MUK1 Protein MUK1 in Saccharomyces cerevisiae

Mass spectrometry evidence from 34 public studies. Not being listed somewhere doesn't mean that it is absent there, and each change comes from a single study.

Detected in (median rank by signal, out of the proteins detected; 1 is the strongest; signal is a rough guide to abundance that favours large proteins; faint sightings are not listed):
- cultured cells: no. 2200 of 3900 (27 studies, middle half 1900 to 2500)

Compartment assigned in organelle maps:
- cytosol: yeast cells

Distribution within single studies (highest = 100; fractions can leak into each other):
- fractions of cultured cells: ER membranes, Rtn1 immunoisolation 100, crude membranes 67, carbonate-washed membranes 65, whole 41

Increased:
- tunicamycin (4 h) vs untreated, in wild-type Saccharomyces cerevisiae cells grown in SCD medium: 2.7× (n=4)
- tunicamycin (4 h) vs untreated, in rpn4 deletion cells, in wild-type Saccharomyces cerevisiae cells grown in SCD medium: 1.7× (n=4)
- 42 °C for 30 min vs 25 °C, in Saccharomyces cerevisiae cultures (total lysate): quantified only in 42 °C (n=3)

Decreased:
- Zeocin vs untreated, in arp8 deletion cells, in whole-cell extract of alpha-factor G1-arrested Saccharomyces cerevisiae cells: 1.3× (n=3)
- desiccated and rehydrated soluble fraction vs total lysate, in clarified lysate of Saccharomyces cerevisiae BY4742 cells from log-phase culture: 2× (n=3)
- oleate vs glucose as carbon source, in whole cells of Saccharomyces cerevisiae strain BY4741: 1.6× (n=4)

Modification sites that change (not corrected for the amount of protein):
- S163 phosphorylation (Q02866): nitrogen starvation vs exponential growth, wild type, in Saccharomyces cerevisiae wild-type cells grown in synthetic dextrose complete medium: 2.7× lower (n=6)
- S173 phosphorylation (Q02866): starvation vs exponential growth, in Saccharomyces cerevisiae BY4741 cells: 2.3× lower (n=2)
- S176 phosphorylation (Q02866): starvation vs exponential growth, in Saccharomyces cerevisiae BY4741 cells: 2.2× lower (n=2)
- S185 phosphorylation (Q02866): starvation vs exponential growth, in Saccharomyces cerevisiae BY4741 cells: 2× lower (n=2)
- S245 phosphorylation (Q02866): 8 days of starvation vs exponential growth, both untreated, in Saccharomyces cerevisiae cells grown in SD medium: 20× lower (n=3)
- S245 phosphorylation (Q02866): starvation vs exponential growth, in Saccharomyces cerevisiae BY4741 cells: 18× lower (n=2)
- S475 phosphorylation (Q02866): starvation vs exponential growth, in Saccharomyces cerevisiae BY4741 cells: 5.3× higher (n=2)
- S523 phosphorylation (Q02866): nitrogen starvation vs exponential growth, wild type, in Saccharomyces cerevisiae wild-type cells grown in synthetic dextrose complete medium: 1.6× lower (n=6)
- S523 phosphorylation (Q02866): starvation vs exponential growth, in Saccharomyces cerevisiae BY4741 cells: 1.9× lower (n=2)
- S526 phosphorylation (Q02866): 8 days of starvation vs exponential growth, both untreated, in Saccharomyces cerevisiae cells grown in SD medium: 2.9× lower (n=3)
- S526 phosphorylation (Q02866): starvation vs exponential growth, in Saccharomyces cerevisiae BY4741 cells: 3× lower (n=2)
- S67 phosphorylation (Q02866): nitrogen starvation vs exponential growth, wild type, in Saccharomyces cerevisiae wild-type cells grown in synthetic dextrose complete medium: 1.8× higher (n=6)
- S67 phosphorylation (Q02866): starvation vs exponential growth, in Saccharomyces cerevisiae BY4741 cells: 4.5× lower (n=2)
- T498 phosphorylation (Q02866): 8 days of starvation vs exponential growth, both untreated, in Saccharomyces cerevisiae cells grown in SD medium: 8.9× higher (n=3)
- T498 phosphorylation (Q02866): heat shock vs exponential growth, both untreated, in Saccharomyces cerevisiae cells grown in SD medium: 2.4× higher (n=3)
- T498 phosphorylation (Q02866): nitrogen starvation vs exponential growth, wild type, in Saccharomyces cerevisiae wild-type cells grown in synthetic dextrose complete medium: 4× higher (n=6)